Title: Plasmodium falciparum PF3D7_1229400 (L-dopachrome isomerase) [Q8I5C5]

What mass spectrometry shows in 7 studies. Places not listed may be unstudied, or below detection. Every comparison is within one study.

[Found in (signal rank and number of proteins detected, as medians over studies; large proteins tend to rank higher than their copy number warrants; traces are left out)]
asexual blood stage (Plasmodium falciparum with Homo sapiens) [#80 of 5900 (1 study)]
stage V gametocytes [#50 of 2300 (1 study)]
cultured cells [#130 of 3500 (3 studies, 97 to 130)]
gametocytes [#590 of 4300 (1 study)]
cultured cells (Plasmodium falciparum with Homo sapiens) [#480 of 2500 (1 study)]

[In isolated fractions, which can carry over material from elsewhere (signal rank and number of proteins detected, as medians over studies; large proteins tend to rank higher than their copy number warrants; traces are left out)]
gametocytes, 45-60% sucrose fraction [#490 of 1700 (1 study)]